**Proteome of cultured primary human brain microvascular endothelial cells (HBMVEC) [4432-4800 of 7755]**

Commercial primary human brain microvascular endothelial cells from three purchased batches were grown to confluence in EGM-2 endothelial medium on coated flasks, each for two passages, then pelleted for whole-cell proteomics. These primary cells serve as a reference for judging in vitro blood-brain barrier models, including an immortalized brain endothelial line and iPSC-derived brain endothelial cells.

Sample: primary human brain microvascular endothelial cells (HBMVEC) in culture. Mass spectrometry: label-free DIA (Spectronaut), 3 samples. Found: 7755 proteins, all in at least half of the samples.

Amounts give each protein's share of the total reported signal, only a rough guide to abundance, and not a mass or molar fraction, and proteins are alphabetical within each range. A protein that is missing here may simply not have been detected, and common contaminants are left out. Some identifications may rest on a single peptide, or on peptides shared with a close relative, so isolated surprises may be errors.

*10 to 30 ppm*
Gene,Accession,Description
AAGAB,Q6PD74,Alpha- and gamma-adaptin-binding protein p34
ABCB10,Q9NRK6,"ATP-binding cassette sub-family B member 10, mitochondrial"
ABCB8,Q9NUT2,Mitochondrial potassium channel ATP-binding subunit
ABCC4,O15439,ATP-binding cassette sub-family C member 4
ABCD1,P33897,ATP-binding cassette sub-family D member 1
ABHD12,Q8N2K0,Lysophosphatidylserine lipase ABHD12
ABI2,Q9NYB9,Abl interactor 2
ACADSB,P45954,"Short/branched chain specific acyl-CoA dehydrogenase, mitochondrial"
ACBD6,Q9BR61,Acyl-CoA-binding domain-containing protein 6
ADO,Q96SZ5,2-aminoethanethiol dioxygenase
AKAP17A,Q02040,A-kinase anchor protein 17A
ALG13,Q9NP73,UDP-N-acetylglucosamine transferase subunit ALG13
ALG6,Q9Y672,"Dolichyl pyrophosphate Man9GlcNAc2 alpha-1,3-glucosyltransferase"
ANAPC4,Q9UJX5,Anaphase-promoting complex subunit 4
ANAPC7,Q9UJX3,Anaphase-promoting complex subunit 7
ANK2,Q01484,Ankyrin-2
APH1A,Q96BI3,Gamma-secretase subunit APH-1A
APOL3,O95236,Apolipoprotein L3
ARHGAP4,P98171,Rho GTPase-activating protein 4
ARHGEF18,Q6ZSZ5,Rho guanine nucleotide exchange factor 18
ARMC1,Q9NVT9,Armadillo repeat-containing protein 1
ARMCX1,Q9P291,Armadillo repeat-containing X-linked protein 1
ARSA,P15289,Arylsulfatase A
ASAH1,Q13510,Acid ceramidase
ASF1A,Q9Y294,Histone chaperone ASF1A
ATAD2,Q6PL18,ATPase family AAA domain-containing protein 2
ATF7IP,Q6VMQ6,Activating transcription factor 7-interacting protein 1
ATP11A,P98196,Phospholipid-transporting ATPase IH
ATRIP,Q8WXE1,ATR-interacting protein
B4GALT1,P15291,"Beta-1,4-galactosyltransferase 1"
B4GAT1,O43505,"Beta-1,4-glucuronyltransferase 1"
BABAM1,Q9NWV8,BRISC and BRCA1-A complex member 1
BCAM,P50895,Basal cell adhesion molecule
BCKDHB,P21953,"2-oxoisovalerate dehydrogenase subunit beta, mitochondrial"
BCKDK,O14874,Branched-chain alpha-ketoacid dehydrogenase kinase
BCL7B,Q9BQE9,B-cell CLL/lymphoma 7 protein family member B
BTN3A3,O00478,Butyrophilin subfamily 3 member A3
BUD13,Q9BRD0,BUD13 homolog
C17orf75,Q9HAS0,Protein Njmu-R1
C19orf25,Q9UFG5,UPF0449 protein C19orf25
CALCOCO1,Q9P1Z2,Calcium-binding and coiled-coil domain-containing protein 1
CAMSAP2,Q08AD1,Calmodulin-regulated spectrin-associated protein 2
CAND2,O75155,Cullin-associated NEDD8-dissociated protein 2
CASP8,Q14790,Caspase-8
CCDC88C,Q9P219,Protein Daple
CDC42EP5,Q6NZY7,Cdc42 effector protein 5
CDH13,P55290,Cadherin-13
CDK2AP1,O14519,Cyclin-dependent kinase 2-associated protein 1
CDK5,Q00535,Cyclin-dependent kinase 5
CDKAL1,Q5VV42,Threonylcarbamoyladenosine tRNA methylthiotransferase
CDYL,Q9Y232,Chromodomain Y-like protein
CELF1,Q92879,CUGBP Elav-like family member 1
CENPV,Q7Z7K6,Centromere protein V
CEP131,Q9UPN4,Centrosomal protein of 131 kDa
CEP170B,Q9Y4F5,Centrosomal protein of 170 kDa protein B
CEP41,Q9BYV8,Centrosomal protein of 41 kDa
CHD1L,Q86WJ1,Chromodomain-helicase-DNA-binding protein 1-like
CHD3,Q12873,Chromodomain-helicase-DNA-binding protein 3
CHMP1B,Q7LBR1,Charged multivesicular body protein 1b
CHMP2B,Q9UQN3,Charged multivesicular body protein 2b
CHURC1,Q8WUH1,Protein Churchill
CIP2A,Q8TCG1,Protein CIP2A
CLN5,O75503,Bis(monoacylglycero)phosphate synthase CLN5
CLP1,Q92989,Polyribonucleotide 5'-hydroxyl-kinase Clp1
CMSS1,Q9BQ75,Protein CMSS1
CMTM3,Q96MX0,CKLF-like MARVEL transmembrane domain-containing protein 3
CMTM7,Q96FZ5,CKLF-like MARVEL transmembrane domain-containing protein 7
CNOT10,Q9H9A5,CCR4-NOT transcription complex subunit 10
COA7,Q96BR5,Cytochrome c oxidase assembly factor 7
COLEC12,Q5KU26,Collectin-12
COPRS,Q9NQ92,Coordinator of PRMT5 and differentiation stimulator
COQ9,O75208,"Ubiquinone biosynthesis protein COQ9, mitochondrial"
COX15,Q7KZN9,Heme A synthase COX15
COX19,Q49B96,Cytochrome c oxidase assembly protein COX19
CRTC2,Q53ET0,CREB-regulated transcription coactivator 2
CSNK1G3,Q9Y6M4,Casein kinase I isoform gamma-3
CTSS,P25774,Cathepsin S
CWC25,Q9NXE8,Pre-mRNA-splicing factor CWC25 homolog
DAXX,Q9UER7,Death domain-associated protein 6
DCP1A,Q9NPI6,mRNA-decapping enzyme 1A
DDX52,Q9Y2R4,Probable ATP-dependent RNA helicase DDX52
DESI1,Q6ICB0,Desumoylating isopeptidase 1
DGCR8,Q8WYQ5,Microprocessor complex subunit DGCR8
DICER1,Q9UPY3,Endoribonuclease Dicer
DMAC2,Q9NW81,Distal membrane-arm assembly complex protein 2
DNAJC5,Q9H3Z4,DnaJ homolog subfamily C member 5
DOLK,Q9UPQ8,Dolichol kinase
DYM,Q7RTS9,Dymeclin
EHHADH,Q08426,Peroxisomal bifunctional enzyme
EIF1AD,Q8N9N8,Probable RNA-binding protein EIF1AD
EIF4EBP2,Q13542,Eukaryotic translation initiation factor 4E-binding protein 2
EMC9,Q9Y3B6,ER membrane protein complex subunit 9
ENTPD1,P49961,Ectonucleoside triphosphate diphosphohydrolase 1
EP300,Q09472,Histone acetyltransferase p300
EPN3,Q9H201,Epsin-3
ERBB4,Q15303,Receptor tyrosine-protein kinase erbB-4
ERCC3,P19447,General transcription and DNA repair factor IIH helicase/translocase subunit XPB
ERCC6,P0DP91,Chimeric ERCC6-PGBD3 protein
ERG28,Q9UKR5,Ergosterol biosynthetic protein 28 homolog
ERI1,Q8IV48,3'-5' exoribonuclease 1
ERI3,O43414,ERI1 exoribonuclease 3
EVA1C,P58658,Protein eva-1 homolog C
F2R,P25116,Proteinase-activated receptor 1
FAM20B,O75063,Glycosaminoglycan xylosylkinase
FASTKD2,Q9NYY8,"FAST kinase domain-containing protein 2, mitochondrial"
FASTKD5,Q7L8L6,"FAST kinase domain-containing protein 5, mitochondrial"
FBXW11,Q9UKB1,F-box/WD repeat-containing protein 11
FHIP2B,Q86V87,FHF complex subunit HOOK-interacting protein 2B
FIBP,O43427,Acidic fibroblast growth factor intracellular-binding protein
FLAD1,Q8NFF5,FAD synthase
FMR1,Q06787,Fragile X messenger ribonucleoprotein 1
GALM,Q96C23,Galactose mutarotase
GATB,O75879,"Glutamyl-tRNA(Gln) amidotransferase subunit B, mitochondrial"
GCC1,Q96CN9,GRIP and coiled-coil domain-containing protein 1
GINS3,Q9BRX5,DNA replication complex GINS protein PSF3
GLE1,Q53GS7,mRNA export factor GLE1
GLT8D1,Q68CQ7,Glycosyltransferase 8 domain-containing protein 1
GNA12,Q03113,Guanine nucleotide-binding protein subunit alpha-12
GNAI1,P63096,Guanine nucleotide-binding protein G(i) subunit alpha-1
GNL2,Q13823,Nucleolar GTP-binding protein 2
GNPAT,O15228,Dihydroxyacetone phosphate acyltransferase
GPC1,P35052,Glypican-1
GSTM2,P28161,Glutathione S-transferase Mu 2
GTF2E2,P29084,Transcription initiation factor IIE subunit beta
GTF2H2/GTF2H2C,Q13888,General transcription factor IIH subunit 2
GXYLT1,Q4G148,Glucoside xylosyltransferase 1
HGSNAT,Q68CP4,Heparan-alpha-glucosaminide N-acetyltransferase
HID1,Q8IV36,Protein HID1
HLTF,Q14527,Helicase-like transcription factor
HSF1,Q00613,Heat shock factor protein 1
ICMT,O60725,Protein-S-isoprenylcysteine O-methyltransferase
IDH3B,O43837,"Isocitrate dehydrogenase [NAD] subunit beta, mitochondrial"
IKBKB,O14920,Inhibitor of nuclear factor kappa-B kinase subunit beta
IL17RA,Q96F46,Interleukin-17 receptor A
IMP4,Q96G21,U3 small nucleolar ribonucleoprotein protein IMP4
INPP5A,Q14642,Inositol polyphosphate-5-phosphatase A
INTS11,Q5TA45,Integrator complex subunit 11
INTS14,Q96SY0,Integrator complex subunit 14
INTS4,Q96HW7,Integrator complex subunit 4
IRAK1,P51617,Interleukin-1 receptor-associated kinase 1
ITPK1,Q13572,Inositol-tetrakisphosphate 1-kinase
JADE3,Q92613,Protein Jade-3
JUND,P17535,Transcription factor JunD
KAT8,Q9H7Z6,Histone acetyltransferase KAT8
KATNAL1,Q9BW62,Katanin p60 ATPase-containing subunit A-like 1
KATNB1,Q9BVA0,Katanin p80 WD40 repeat-containing subunit B1
KCMF1,Q9P0J7,E3 ubiquitin-protein ligase KCMF1
KDM3A,Q9Y4C1,Lysine-specific demethylase 3A
KDM5C,P41229,Lysine-specific demethylase 5C
KDR,P35968,Vascular endothelial growth factor receptor 2
KEAP1,Q14145,Kelch-like ECH-associated protein 1
KIAA1671,Q9BY89,Uncharacterized protein KIAA1671
KIF2C,Q99661,Kinesin-like protein KIF2C
KIFC1,Q9BW19,Kinesin-like protein KIFC1
KLHL22,Q53GT1,Kelch-like protein 22
KLHL4,Q9C0H6,Kelch-like protein 4
L3HYPDH,Q96EM0,Trans-3-hydroxy-L-proline dehydratase
LEPROT,O15243,Leptin receptor gene-related protein
LHFPL2,Q6ZUX7,LHFPL tetraspan subfamily member 2 protein
LIG4,P49917,DNA ligase 4
LLPH,Q9BRT6,Protein LLP homolog
LRCH2,Q5VUJ6,Leucine-rich repeat and calponin homology domain-containing protein 2
MAEA,Q7L5Y9,E3 ubiquitin-protein transferase MAEA
MANBAL,Q9NQG1,Protein MANBAL
MAP3K2,Q9Y2U5,Mitogen-activated protein kinase kinase kinase 2
MAP3K4,Q9Y6R4,Mitogen-activated protein kinase kinase kinase 4
MAP7D3,Q8IWC1,MAP7 domain-containing protein 3
MARCHF5,Q9NX47,E3 ubiquitin-protein ligase MARCHF5
MB21D2,Q8IYB1,Nucleotidyltransferase MB21D2
MCC,P23508,Colorectal mutant cancer protein
MCCC1,Q96RQ3,"Methylcrotonoyl-CoA carboxylase subunit alpha, mitochondrial"
MED22,Q15528,Mediator of RNA polymerase II transcription subunit 22
MED25,Q71SY5,Mediator of RNA polymerase II transcription subunit 25
METTL13,Q8N6R0,eEF1A lysine and N-terminal methyltransferase
MICALL2,Q8IY33,MICAL-like protein 2
MICOS10,Q5TGZ0,MICOS complex subunit MIC10
MLLT1,Q03111,Protein ENL
MMTAG2,Q9BU76,Multiple myeloma tumor-associated protein 2
MORC3,Q14149,MORC family CW-type zinc finger protein 3
MPDZ,O75970,Multiple PDZ domain protein
MROH1,Q8NDA8,Maestro heat-like repeat-containing protein family member 1
MRPL33,O75394,Large ribosomal subunit protein bL33m
MRPL35,Q9NZE8,Large ribosomal subunit protein bL35m
MRPL57,Q9BQC6,Large ribosomal subunit protein mL63
MRPS25,P82663,Small ribosomal subunit protein mS25
MRPS33,Q9Y291,Small ribosomal subunit protein mS33
MSH3,P20585,DNA mismatch repair protein Msh3
MSRB2,Q9Y3D2,"Methionine-R-sulfoxide reductase B2, mitochondrial"
MT-ND4,P03905,NADH-ubiquinone oxidoreductase chain 4
MTCH1,Q9NZJ7,Mitochondrial carrier homolog 1
MTERF3,Q96E29,"Transcription termination factor 3, mitochondrial"
MTM1,Q13496,Myotubularin
MTMR10,Q9NXD2,Myotubularin-related protein 10
MZT1,Q08AG7,Mitotic-spindle organizing protein 1
NAA16,Q6N069,"N-alpha-acetyltransferase 16, NatA auxiliary subunit"
NAT14,Q8WUY8,Probable N-acetyltransferase 14
NBN,O60934,Nibrin
NCDN,Q9UBB6,Neurochondrin
NCOR2,Q9Y618,Nuclear receptor corepressor 2
NDC80,O14777,Kinetochore protein NDC80 homolog
NDUFA3,O95167,NADH dehydrogenase [ubiquinone] 1 alpha subcomplex subunit 3
NECTIN1,Q15223,Nectin-1
NEGR1,Q7Z3B1,Neuronal growth regulator 1
NEPRO,Q6NW34,Nucleolus and neural progenitor protein
NFIB,O00712,Nuclear factor 1 B-type
NFKB2,Q00653,Nuclear factor NF-kappa-B p100 subunit
NGLY1,Q96IV0,Peptide-N(4)-(N-acetyl-beta-glucosaminyl)asparagine amidase
NIP7,Q9Y221,60S ribosome subunit biogenesis protein NIP7 homolog
NOL8,Q76FK4,Nucleolar protein 8
NOPCHAP1,Q8N5I9,NOP protein chaperone 1
NOTCH1,P46531,Neurogenic locus notch homolog protein 1
NSL1,Q96IY1,Kinetochore-associated protein NSL1 homolog
NUDT3,O95989,Diphosphoinositol polyphosphate phosphohydrolase 1
NVL,O15381,Nuclear valosin-containing protein-like
OBI1,Q5W0B1,ORC ubiquitin ligase 1
OPA3,Q9H6K4,Optic atrophy 3 protein
OR4K13,Q8NH42,Olfactory receptor 4K13
ORAI1,Q96D31,Calcium release-activated calcium channel protein 1
OTUD7B,Q6GQQ9,OTU domain-containing protein 7B
PACS2,Q86VP3,Phosphofurin acidic cluster sorting protein 2
PACSIN3,Q9UKS6,Protein kinase C and casein kinase substrate in neurons protein 3
PAK1IP1,Q9NWT1,p21-activated protein kinase-interacting protein 1
PANK2,Q9BZ23,"Pantothenate kinase 2, mitochondrial"
PARP14,Q460N5,Protein mono-ADP-ribosyltransferase PARP14
PCLAF,Q15004,PCNA-associated factor
PDCD2L,Q9BRP1,Programmed cell death protein 2-like
PDHX,O00330,"Pyruvate dehydrogenase protein X component, mitochondrial"
PEDS1,A5PLL7,Plasmanylethanolamine desaturase 1
PEX19,P40855,Peroxisomal biogenesis factor 19
PEX3,P56589,Peroxisomal biogenesis factor 3
PEX5,P50542,Peroxisomal targeting signal 1 receptor
PHAX,Q9H814,Phosphorylated adapter RNA export protein
PHC2,Q8IXK0,Polyhomeotic-like protein 2
PHRF1,Q9P1Y6,PHD and RING finger domain-containing protein 1
PI4KB,Q9UBF8,Phosphatidylinositol 4-kinase beta
PIP4K2B,P78356,Phosphatidylinositol 5-phosphate 4-kinase type-2 beta
PIP4K2C,Q8TBX8,Phosphatidylinositol 5-phosphate 4-kinase type-2 gamma
PIP4P1,Q86T03,"Type 1 phosphatidylinositol 4,5-bisphosphate 4-phosphatase"
PLEKHF2,Q9H8W4,Pleckstrin homology domain-containing family F member 2
PLK1,P53350,Serine/threonine-protein kinase PLK1
PLSCR1,O15162,Phospholipid scramblase 1
PNMA1,Q8ND90,Paraneoplastic antigen Ma1
POLA1,P09884,DNA polymerase alpha catalytic subunit
POLE4,Q9NR33,DNA polymerase epsilon subunit 4
PPM1A,P35813,Protein phosphatase 1A
PPP2R2D,Q66LE6,Serine/threonine-protein phosphatase 2A 55 kDa regulatory subunit B delta isoform
PPP6R2,O75170,Serine/threonine-protein phosphatase 6 regulatory subunit 2
PREX1,Q8TCU6,"Phosphatidylinositol 3,4,5-trisphosphate-dependent Rac exchanger 1 protein"
PRKAB1,Q9Y478,5'-AMP-activated protein kinase subunit beta-1
PRKCD,Q05655,Protein kinase C delta type
PRKD3,O94806,Serine/threonine-protein kinase D3
PRNP,P04156,Major prion protein
PRORP,O15091,Mitochondrial ribonuclease P catalytic subunit
PSPH,P78330,Phosphoserine phosphatase
PTK7,Q13308,Inactive tyrosine-protein kinase 7
PUDP,Q08623,Pseudouridine-5'-phosphatase
RAB12,Q6IQ22,Ras-related protein Rab-12
RABAC1,Q9UI14,Prenylated Rab acceptor protein 1
RABGEF1,Q9UJ41,Rab5 GDP/GTP exchange factor
RACGAP1,Q9H0H5,Rac GTPase-activating protein 1
RAD23A,P54725,UV excision repair protein RAD23 homolog A
RBM22,Q9NW64,Pre-mRNA-splicing factor RBM22
RCCD1,A6NED2,RCC1 domain-containing protein 1
RDH14,Q9HBH5,Retinol dehydrogenase 14
RETREG3,Q86VR2,Reticulophagy regulator 3
REXO4,Q9GZR2,RNA exonuclease 4
RFLNB,Q8N5W9,Refilin-B
RHBDD1,Q8TEB9,Rhomboid-related protein 4
RIN2,Q8WYP3,Ras and Rab interactor 2
RIOK1,Q9BRS2,Serine/threonine-protein kinase RIO1
RNF121,Q9H920,E3 ubiquitin ligase RNF121
RNF2,Q99496,E3 ubiquitin-protein ligase RING2
RNF31,Q96EP0,E3 ubiquitin-protein ligase RNF31
RNF7,Q9UBF6,RING-box protein 2
RPL7L1,Q6DKI1,Ribosomal protein uL30-like
RPP25,Q9BUL9,Ribonuclease P protein subunit p25
RPP30,P78346,Ribonuclease P protein subunit p30
RPP38,P78345,Ribonuclease P protein subunit p38
RPS6KA1,Q15418,Ribosomal protein S6 kinase alpha-1
RTF2,Q9BY42,Replication termination factor 2
RUNX1,Q01196,Runt-related transcription factor 1
S100A2,P29034,Protein S100-A2
S1PR1,P21453,Sphingosine 1-phosphate receptor 1
SBNO1,A3KN83,Protein strawberry notch homolog 1
SCOC,Q9UIL1,Short coiled-coil protein
SDSL,Q96GA7,Serine dehydratase-like
SERF2,P84101,Small EDRK-rich factor 2
SESN2,P58004,Sestrin-2
SH2D3C,Q8N5H7,SH2 domain-containing protein 3C
SHPK,Q9UHJ6,Sedoheptulokinase
SIRPA,P78324,Tyrosine-protein phosphatase non-receptor type substrate 1
SLC19A1,P41440,Reduced folate transporter
SLC25A10,Q9UBX3,Mitochondrial dicarboxylate carrier
SLC2A1,P11166,"Solute carrier family 2, facilitated glucose transporter member 1"
SLC35B1,P78383,Solute carrier family 35 member B1
SLC38A9,Q8NBW4,Neutral amino acid transporter 9
SLC39A14,Q15043,Metal cation symporter ZIP14
SMAD3,P84022,Mothers against decapentaplegic homolog 3
SMARCAD1,Q9H4L7,SWI/SNF-related matrix-associated actin-dependent regulator of chromatin subfamily A containing DEAD/H box 1
SMN1,Q16637,Survival motor neuron protein
SNRNP27,Q8WVK2,U4/U6.U5 small nuclear ribonucleoprotein 27 kDa protein
SNUPN,O95149,Snurportin-1
SOX18,P35713,Transcription factor SOX-18
SPAST,Q9UBP0,Spastin
SPC25,Q9HBM1,Kinetochore protein Spc25
SPDL1,Q96EA4,Protein Spindly
SRA1,Q9HD15,Steroid receptor RNA activator 1
SRFBP1,Q8NEF9,Serum response factor-binding protein 1
STAG1,Q8WVM7,Cohesin subunit SA-1
STK3,Q13188,Serine/threonine-protein kinase 3
SULT1E1,P49888,Sulfotransferase 1E1
SURF1,Q15526,Surfeit locus protein 1
SYNRG,Q9UMZ2,Synergin gamma
TACC2,O95359,Transforming acidic coiled-coil-containing protein 2
TACC3,Q9Y6A5,Transforming acidic coiled-coil-containing protein 3
TAF6,P49848,Transcription initiation factor TFIID subunit 6
TBC1D23,Q9NUY8,TBC1 domain family member 23
TBC1D24,Q9ULP9,TBC1 domain family member 24
TCAF1,Q9Y4C2,TRPM8 channel-associated factor 1
TCEAL3,Q969E4,Transcription elongation factor A protein-like 3
TCF25,Q9BQ70,Ribosome quality control complex subunit TCF25
TEX13C,A0A0J9YWL9,Testis-expressed protein 13C
TFB1M,Q8WVM0,"Dimethyladenosine transferase 1, mitochondrial"
TFB2M,Q9H5Q4,"Dimethyladenosine transferase 2, mitochondrial"
TFDP1,Q14186,Transcription factor Dp-1
TFIP11,Q9UBB9,Tuftelin-interacting protein 11
THOC5,Q13769,THO complex subunit 5
THYN1,Q9P016,Thymocyte nuclear protein 1
TK1,P04183,"Thymidine kinase, cytosolic"
TK2,O00142,"Thymidine kinase 2, mitochondrial"
TLE1,Q04724,Transducin-like enhancer protein 1
TMEM237,Q96Q45,Transmembrane protein 237
TNFRSF10D,Q9UBN6,Tumor necrosis factor receptor superfamily member 10D
TNRC6B,Q9UPQ9,Trinucleotide repeat-containing gene 6B protein
TOX4,O94842,TOX high mobility group box family member 4
TPRG1L,Q5T0D9,Tumor protein p63-regulated gene 1-like protein
TRAPPC11,Q7Z392,Trafficking protein particle complex subunit 11
TRAPPC2L,Q9UL33,Trafficking protein particle complex subunit 2-like protein
TRIM11,Q96F44,E3 ubiquitin-protein ligase TRIM11
TRIM26,Q12899,Tripartite motif-containing protein 26
TSPAN9,O75954,Tetraspanin-9
TUBG1,P23258,Tubulin gamma-1 chain
UBE2T,Q9NPD8,Ubiquitin-conjugating enzyme E2 T
UBTD1,Q9HAC8,Ubiquitin domain-containing protein 1
UPP1,Q16831,Uridine phosphorylase 1
UQCC4,Q4G0I0,Ubiquinol-cytochrome c reductase complex assembly factor 4
USP11,P51784,Ubiquitin carboxyl-terminal hydrolase 11
USP19,O94966,Ubiquitin carboxyl-terminal hydrolase 19
USP8,P40818,Ubiquitin carboxyl-terminal hydrolase 8
UTP6,Q9NYH9,U3 small nucleolar RNA-associated protein 6 homolog
VAMP4,O75379,Vesicle-associated membrane protein 4
VANGL1,Q8TAA9,Vang-like protein 1
VMA22,Q96NT0,Vacuolar ATPase assembly protein VMA22
VPS50,Q96JG6,Syndetin
VWA5A,O00534,von Willebrand factor A domain-containing protein 5A
VWA8,A3KMH1,von Willebrand factor A domain-containing protein 8
WAPL,Q7Z5K2,Wings apart-like protein homolog
WBP4,O75554,WW domain-binding protein 4
WDR6,Q9NNW5,tRNA (34-2'-O)-methyltransferase regulator WDR6
XIAP,P98170,E3 ubiquitin-protein ligase XIAP
XPC,Q01831,DNA repair protein complementing XP-C cells
YIPF6,Q96EC8,Protein YIPF6
YTHDF1,Q9BYJ9,YTH domain-containing family protein 1
ZC3H13,Q5T200,Zinc finger CCCH domain-containing protein 13
ZCCHC17,Q9NP64,Zinc finger CCHC domain-containing protein 17
ZCCHC3,Q9NUD5,Zinc finger CCHC domain-containing protein 3
ZDHHC5,Q9C0B5,Palmitoyltransferase ZDHHC5
ZMYND8,Q9ULU4,MYND-type zinc finger-containing chromatin reader ZMYND8
ZNF827,Q17R98,Zinc finger protein 827